**CL 36:3_38:4**

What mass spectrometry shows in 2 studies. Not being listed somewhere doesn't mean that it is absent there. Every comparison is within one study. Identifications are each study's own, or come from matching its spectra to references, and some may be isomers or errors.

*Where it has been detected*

• adrenal gland (Mus musculus) — 1 study
• brown adipose tissue (Mus musculus) — 1 study
• eye (Mus musculus) — 1 study
• kidney (Mus musculus) — 1 study
• liver (Mus musculus) — 1 study
• skeletal muscle (Mus musculus) — 1 study
• small intestine (Mus musculus) — 1 study
• testis (Mus musculus) — 1 study

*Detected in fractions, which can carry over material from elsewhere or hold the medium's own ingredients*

• heart, mitochondria (Mus musculus) — 1 study